# PPM1H (Protein phosphatase, Mg2+/Mn2+ dependent 1H), Macaca fascicularis

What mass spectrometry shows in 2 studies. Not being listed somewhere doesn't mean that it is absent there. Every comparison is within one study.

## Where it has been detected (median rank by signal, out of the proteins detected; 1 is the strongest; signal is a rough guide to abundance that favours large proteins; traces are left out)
cerebral cortex: rank 1100 of 5300 (1 study)
spinal cord: rank 2100 of 5200 (1 study)

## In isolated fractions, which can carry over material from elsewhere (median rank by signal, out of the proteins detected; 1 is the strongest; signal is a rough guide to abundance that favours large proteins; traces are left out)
cerebral cortex, synaptosomes: rank 900 of 7900 (1 study)